TG 16:1_16:1_17:0

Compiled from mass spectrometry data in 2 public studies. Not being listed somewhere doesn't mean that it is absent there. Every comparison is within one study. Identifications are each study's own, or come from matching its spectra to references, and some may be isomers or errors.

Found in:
superior frontal grey matter (Homo sapiens)	1 study
superior frontal white matter (Homo sapiens)	1 study
superior parietal grey matter (Homo sapiens)	1 study
superior parietal white matter (Homo sapiens)	1 study
blood plasma (Homo sapiens)	1 study

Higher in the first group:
blood plasma of adult human donors | diabetic kidney disease vs healthy control | 1.8-fold (n=15)